## Iduronate 2-sulfatase (IDS), Homo sapiens

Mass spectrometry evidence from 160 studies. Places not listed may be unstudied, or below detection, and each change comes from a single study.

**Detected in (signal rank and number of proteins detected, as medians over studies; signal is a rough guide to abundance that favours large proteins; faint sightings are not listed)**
sweat | rank 150 of 920 (2 studies, 150 to 160)
cerebrospinal fluid | rank 360 of 860 (20 studies, middle half 320 to 400)
aqueous humor | rank 330 of 740 (6 studies, 260 to 480)
vitreous humor | rank 380 of 640 (3 studies, 340 to 430)
semen | rank 440 of 720 (1 study)
stratum corneum | rank 1000 of 3500 (1 study)
bronchoalveolar lavage fluid | rank 1000 of 2000 (1 study)
amniotic fluid | rank 1000 of 1800 (1 study)
EBC-1 cells | rank 1800 of 5000 (2 studies, 1600 to 2000)
skin | rank 1200 of 2300 (4 studies, 240 to 3500)
urine | rank 1200 of 2000 (5 studies, 640 to 1800)
iPSC-derived macrophages | rank 2600 of 9100 (1 study)
iPSC-derived microglia | rank 1300 of 2100 (1 study)
iPSC-derived astrocytes | rank 2300 of 6800 (3 studies, 1600 to 2800)
organotypic epidermis | rank 2400 of 6700 (1 study)
cortical organoids | rank 2300 of 6100 (1 study)
CD8+ T cell clones | rank 1600 of 2800 (1 study)
diffuse intrinsic pontine glioma cells | rank 2000 of 4100 (1 study)
iPSC-derived dopaminergic neurons | rank 3100 of 8800 (1 study)
iPSC-derived neurons | rank 2800 of 7500 (4 studies, 430 to 3800)
iPSC-derived midbrain dopaminergic neurons | rank 2800 of 6800 (2 studies, 2000 to 3600)
retinal pigment epithelium | rank 2900 of 7100 (1 study)
cerebral organoids | rank 2900 of 6900 (2 studies, 1600 to 4200)
paraganglioma | rank 2100 of 3500 (1 study)
iPSC-derived retinal pigment epithelium | rank 3100 of 7600 (1 study)
astrocytes (Homo sapiens with Human immunodeficiency virus 1 with Severe acute respiratory syndrome coronavirus 2) | rank 2800 of 5600 (1 study)
astrocytes (Homo sapiens with Severe acute respiratory syndrome coronavirus 2) | rank 2800 of 5600 (1 study)
induced neurons | rank 3500 of 8000 (2 studies, 1800 to 5200)
cerebral cortex | rank 3100 of 6100 (2 studies, 2800 to 3400)
astrocytes | rank 3100 of 5600 (1 study)
hippocampal graft (Homo sapiens with Mus musculus) | rank 3700 of 7600 (1 study)
stem cell-derived islets | rank 3000 of 4700 (1 study)
dentate gyrus | rank 3000 of 4900 (1 study)
CD4+CCR6- T cells | rank 3100 of 5000 (1 study)
bronchial epithelial cells (Homo sapiens with Severe acute respiratory syndrome-related coronavirus) | rank 3300 of 5400 (1 study)
iPSC-derived neural cells | rank 4100 of 8300 (1 study)
bronchial epithelial cells | rank 3300 of 5500 (1 study)
colon goblet cells | rank 3700 of 6800 (1 study)
microglia | rank 3800 of 7200 (1 study)
peripheral blood mononuclear cells | rank 3500 of 6100 (2 studies, 3000 to 4100)
DKFZ-BT66 cells | rank 3600 of 5700 (1 study)
bronchial epithelial cells (Homo sapiens with Severe acute respiratory syndrome coronavirus 2) | rank 3500 of 5400 (1 study)
hippocampus | rank 3500 of 5300 (1 study)
choroid plexus organoids | rank 3800 of 6300 (1 study)
neutrophils | rank 3400 of 5000 (1 study)
T cells | rank 3500 of 5100 (1 study)
synovial fibroblasts | rank 3800 of 6000 (1 study)
SU.86.86 cells | rank 4400 of 7900 (1 study)
pancreatic neuroendocrine neoplasm | rank 4200 of 7000 (1 study)
OE33 cells | rank 3800 of 5500 (1 study)
brain | rank 4100 of 6300 (1 study)
GAMG cells | rank 4300 of 6600 (1 study)
blood outgrowth endothelial cells | rank 4800 of 8300 (1 study)
pancreatic tumor | rank 4600 of 7600 (1 study)
mammary xenograft tumor (Homo sapiens with Mus musculus) | rank 4700 of 8100 (1 study)
A549 cells | rank 4900 of 8600 (2 studies, 4500 to 5400)
renal proximal tubular epithelial cells (Homo sapiens with BK polyomavirus) | rank 4300 of 6400 (1 study)
articular chondrocytes | rank 4600 of 7200 (1 study)
leukemic stem/progenitor cells | rank 4800 of 7800 (1 study)
mobilized peripheral blood CD34+ cells | rank 5000 of 8300 (1 study)
skin organoid epidermis | rank 4600 of 7100 (1 study)
renal proximal tubular epithelial cells | rank 4400 of 6400 (1 study)
SH-SY5Y cells | rank 5100 of 8500 (2 studies, 4600 to 5700)
MDA-MB-231 cells | rank 5000 of 7900 (2 studies, 3700 to 6400)
iPSC-derived endothelial cells | rank 4600 of 6700 (1 study)
kidney tubular epithelial cells | rank 5500 of 9200 (1 study)
iPSC-derived astrocytes (Homo sapiens with JC polyomavirus) | rank 5100 of 7600 (1 study)
cardiac endothelial cells | rank 5400 of 8400 (1 study)
TT cells | rank 5300 of 8100 (1 study)
lymphoma cell lines | rank 5800 of 9100 (1 study)
NCI-H929 cells | rank 5800 of 8500 (1 study)
prefrontal cortex | rank 5900 of 8500 (1 study)
HT-1080 cells | rank 6100 of 8900 (1 study)

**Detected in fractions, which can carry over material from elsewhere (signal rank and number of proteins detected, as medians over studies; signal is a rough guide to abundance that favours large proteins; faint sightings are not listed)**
PANC-1 cells, culture medium | rank 110 of 1200 (1 study)
HBEC3-KT cells, culture medium | rank 94 of 460 (1 study)
HCC4011 cells, culture medium | rank 160 of 850 (1 study)
H1975 cells, culture medium | rank 170 of 640 (1 study)
cerebrospinal fluid, depleted of abundant proteins | rank 180 of 710 (1 study)
HCC4006 cells, culture medium | rank 240 of 850 (1 study)
MDA-MB-231 cells, culture medium | rank 610 of 2700 (1 study)

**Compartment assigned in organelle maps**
lysosome | U2OS cells, SGBS preadipocytes, iNeurons
nucleosol (UniProt gives lysosome) | HCC827 cells, MCF7 cells, NCI-H322 cells

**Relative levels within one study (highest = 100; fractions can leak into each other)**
central nervous system cancer cell lines 100, biliary tract cancer cell lines 83, pancreas cancer cell lines 55, pleura cancer cell lines 52, down to soft tissue cancer cell lines 17
HCC1954 cells 100, LCC2 cells 87, HCC70 cells 75, SK-BR-3 cells 67, down to HCC1187 cells 43
SUM149PT cells 100, BT-20 cells 89, MCF7 cells 50, HCC1143 cells 50, down to T47D cells 25
SUM185PE cells 100, MDA-MB-468 cells 66, MDA-MB-453 cells 62, MDA-MB-231 cells 60, down to BT-549 cells 38
Kupffer cells 100
TALL-104 cells 100, Kasumi-10 cells 47, MOLT-13 cells 35, CCRF-SB cells 34, down to NALM-6 cells 10
NCI-H1975 cells culture medium 100, NCI-H1437 cells culture medium 43, NCI-H23 cells culture medium 22

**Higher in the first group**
human A549 lung adenocarcinoma cells; bleomycin (60 ug/mL, 72 h) vs DMSO control: 1.5-fold (n=5)
primary human brain astrocytes cultured from healthy cortical tissue; SARS-CoV-2 infection vs mock: 1.3-fold (n=3)
10-week cortical organoids differentiated from human induced pluripotent stem cells vs human induced pluripotent stem cells (UCLiOO017-A-1 line); cortical organoids (IDMA medium) vs undifferentiated iPSCs: quantified only in IDMA organoid (n=3)
10-week cortical organoids differentiated from human induced pluripotent stem cells vs human induced pluripotent stem cells (UCLiOO017-A-1 line); cortical organoids (BrainPhys medium) vs undifferentiated iPSCs: quantified only in BrainPhys organoid (n=3)
human neural stem cells differentiated in culture for 14 days vs human neural stem cells in culture; 14 days of differentiation (PBS) vs undifferentiated: 1.7-fold (n=3)
human neocortex-derived neuroepithelial stem cell cultures; 120 days of differentiation vs undifferentiated stem cells: 2.6-fold (n=2)
embryoid bodies differentiated from human hi12 iPSCs vs human hi12 induced pluripotent stem cells; embryoid bodies vs iPSCs: 1.4-fold (n=3)
conditioned medium of patient-derived human glioblastoma cell lines MGG4, MGG6 and MGG8; differentiated glioma cells vs glioma stem-like cells: quantified only in differentiated cells (n=3)
human GSC456 glioblastoma stem cells; YRDC knockdown vs control knockdown, both in high threonine medium: 1.4-fold (n=4)
human HCCLM3 hepatocellular carcinoma cells; TGFB1 (10 ng/mL, 48 h) vs untreated: 1.7-fold (n=3)
human HEK293 cells; ATP5F1B knockout vs wild type: quantified only in ATP5F1B KO (n=3)
human HEK293 wild-type cells; hypoxia (1% O2, 1 week) vs normoxia (21% O2): 2.8-fold (n=3)
NP-40-soluble fraction of human IMR90 lung fibroblasts; replicative senescent vs proliferative: 1.6-fold (n=4)
NP-40-soluble fraction of human IMR90 lung fibroblasts; replicative senescent vs proliferative, both ATP-supplemented: 2-fold (n=4)
proliferative early-passage human IMR90 lung fibroblasts; Inflachromene (5 days) vs untreated: 2.8-fold (n=3)
proliferative early-passage human IMR90 lung fibroblasts; serum starvation (0.01% FBS, 1 day) vs complete medium: 1.7-fold (n=3)
human IMR90 lung fibroblasts; replicative senescent vs proliferative cells: quantified only in Senescent (n=4)
human IMR90 lung fibroblasts; replicative senescence vs proliferative: 1.8-fold (n=4)
human IMR90 lung fibroblasts; replicative senescence vs proliferative, both treated with 8 uM Bortezomib for 4 h: 1.6-fold (n=4)
human hiPSC-derived Ngn2-induced neurons vs human hiPSCs; Ngn2-induced neurons (18 days) vs hiPSCs: quantified only in iN neurons (n=2)
H9 human embryonic stem cells differentiating into induced neurons by NGN2 induction; day 1 vs day 0 of neuronal differentiation: 1.6-fold (n=2)
H9 human embryonic stem cells differentiating into induced neurons by NGN2 induction; day 2 vs day 0 of neuronal differentiation: 1.5-fold (n=2)
H9 human embryonic stem cells differentiating into induced neurons by NGN2 induction; day 4 vs day 0 of neuronal differentiation: 2.7-fold (n=2)
H9 human embryonic stem cells differentiating into induced neurons by NGN2 induction; day 6 vs day 0 of neuronal differentiation: 4-fold (n=2); this study has 3 more such comparisons
human iPSC-derived cells carrying doxycycline-inducible NGN2, cultured feeder-free; day 7 of neuronal induction vs undifferentiated iPSCs: quantified only in Day 7 neurons (n=3)
human iPSC-derived cells carrying doxycycline-inducible NGN2, cultured feeder-free; day 14 of neuronal induction vs undifferentiated iPSCs: quantified only in Day 14 neurons (n=3)
human induced pluripotent stem cells differentiated into keratinocytes in culture; day 17 of differentiation vs day 0: 2.9-fold (n=5)
culture medium of human kidney PDGFRβ+ mesenchymal cells; TGF-β1 (48 h) vs untreated: 1.4-fold (n=3)
human MDA-MB-231 breast cancer cells; palbociclib (7 days) vs DMSO, in serum-containing medium: 1.4-fold (n=2)
conditioned medium of placenta-derived mesenchymal stromal cells from human donors; IL-1β priming vs unprimed: 1.9-fold (n=3)
human ReNcell neural stem cells differentiated into neurons; day 3 vs day 0 of neuronal induction, 2D culture: 1.4-fold (n=2)
human ReNcell neural stem cells differentiated into neurons; day 18 vs day 0 of neuronal induction, 2D culture: 3.6-fold (n=2)
human SH-SY5Y neuroblastoma cells; retinoic acid in 3% FBS for 6 days vs undifferentiated: 3.8-fold (n=3)
human SH-SY5Y neuroblastoma cells; retinoic acid then retinoic acid plus TPA in 3% FBS for 6 days vs undifferentiated: 3.2-fold (n=3)
human SH-SY5Y neuroblastoma cells; differentiation for 10 days vs undifferentiated, wild type: 2.8-fold (n=3)
skin tape strips from adults with moderate-to-severe atopic dermatitis, abrocitinib arm; abrocitinib 4 weeks vs before treatment, lesional skin: 3.3-fold (n=11)
intact dorsal forebrain-enriched telencephalic organoids grown from human H9 embryonic stem cells; day 60 vs day 40: 1.4-fold (n=3)
intact dorsal forebrain-enriched telencephalic organoids grown from human H9 embryonic stem cells; day 90 vs day 60: 1.4-fold (n=3)
PMA-differentiated human THP-1 macrophages vs human THP-1 cells; PMA-differentiated M0 macrophages vs undifferentiated THP-1 monocytes: quantified only in M0 (n=3)
secreted proteins in culture medium of human WI-26 fibroblasts; GRASP55 knockout vs wild type: 2.6-fold (n=4)
human WI-38 fibroblast cells; aging vs control: 2-fold

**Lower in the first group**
human Calu-3 cells; SARS-CoV-2 infection (24 h) vs mock: 1.4-fold (n=3)
human Calu-3 lung adenocarcinoma cells; ancestral SARS-CoV-2 (7 days) vs UV-inactivated ancestral virus: 1.4-fold (n=3)
human Calu-3 lung adenocarcinoma cells; ancestral SARS-CoV-2 (7 days) vs not infected: 1.4-fold (n=3)
human Calu-3 lung adenocarcinoma cells; alpha variant SARS-CoV-2 (7 days) vs not infected: 1.6-fold (n=3)
human induced pluripotent stem cells 201B7 vs human dermal fibroblasts HDF1388 in culture; iPSC 201B7 vs parental dermal fibroblasts: quantified only in Fibroblasts (n=3)
human KOLF2.1J iPSCs differentiated into neurons in culture; day 10 of neuronal differentiation vs undifferentiated iPSCs: 2.9-fold (n=5)
human KOLF2.1J iPSCs differentiated into neurons in culture; day 14 of neuronal differentiation vs undifferentiated iPSCs: 3.5-fold (n=5)
human KOLF2.1J iPSCs differentiated into neurons in culture; day 21 of neuronal differentiation vs undifferentiated iPSCs: 5.2-fold (n=5)
human KOLF2.1J iPSCs differentiated into neurons in culture; day 28 of neuronal differentiation vs undifferentiated iPSCs: 7.3-fold (n=5)
IL-2 expanded human MAIT cells isolated from blood and cultured; stimulation (anti-CD3/CD28, IL-12, IL-18, 18 h) vs IL-2 only: 1.9-fold (n=4)
human MCF7 breast cancer cells; long-term estrogen deprivation vs parental regular medium: 3.7-fold (n=3)
human monocyte-derived M1 macrophages (M-CSF differentiated, then LPS and IFN-γ for 2 days); extracellular ORF8 (12 h) vs mock: 1.5-fold (n=3)
human PANC-1 pancreatic cancer cells; RMC-7977 (168 h) vs DMSO: 1.9-fold (n=3)
human induced pluripotent stem cell-derived retinal pigment epithelium monolayers; 48 h after enzymatic dissociation vs undissociated monolayer: 1.5-fold (n=3)
human RPE1 cells arrested in G1 with palbociclib; palbociclib alone (enlarged) vs palbociclib plus Torin1 for 6 days: 2.5-fold (n=3)
human RPE1 cells arrested in G1 with palbociclib; enlarged cells vs contact-inhibited cells, both in palbociclib for 6 days: 2.7-fold (n=3)
human U-2 OS osteosarcoma cells; 32 °C vs 37 °C in CPSF6 knockdown cells: 1.6-fold (n=4)

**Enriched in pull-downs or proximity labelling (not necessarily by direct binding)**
human cerebrospinal fluid peptides in the flow-through of mixed-mode anion exchange glycopeptide enrichment; nanoparticle set B enrichment vs no nanoparticles: 7.7-fold (n=2)
lysosome immunoprecipitations from human 293T cells expressing tagged TMEM192; TMEM192-3xHA vs TMEM192-2xFLAG IP, in parental cells: quantified only in PAR HA LysoIP (n=4)
lysosome immunoprecipitations from human 293T cells expressing tagged TMEM192; TMEM192-3xHA vs TMEM192-2xFLAG IP, in TECPR2 mutant cells: quantified only in MUT HA LysoIP (n=4)
primary high-grade serous ovarian cancer cells derived from patient ascites and cultured ex vivo; 3D spheres enriched for cancer stem cells vs adherent 2D culture: 2.4-fold (n=10)

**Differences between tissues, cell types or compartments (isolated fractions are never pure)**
Homo sapiens A549 cells; late vs early endosomes, infected without amphotericin B: 3.7-fold higher (n=3)
extracellular vesicles isolated by density gradient from postmortem brain tissue of individuals with Alzheimer's disease; density fraction 8 vs fraction 1: 3.6-fold lower (n=5)
Homo sapiens CD4+ T cells; nucleus vs cytosol, resting cells: 5.3-fold lower (n=3)
Homo sapiens CD4+ T cells; membrane/organelle fraction vs cytosol, resting cells: 1.7-fold lower (n=3)
Homo sapiens cerebrospinal fluid; extracellular vesicles vs input CSF: 3.1-fold lower (n=2, technical repeats)